Enhancer of rudimentary homolog (ERH) in Felis catus [A0ABI7XQ66]

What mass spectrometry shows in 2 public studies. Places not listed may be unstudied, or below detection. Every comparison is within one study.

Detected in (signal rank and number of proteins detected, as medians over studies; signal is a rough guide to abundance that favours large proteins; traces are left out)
renal cortex; #1200 of 2600 (1 study)
renal medulla; #1200 of 2400 (1 study)
connective tissue; #1100 of 1800 (1 study)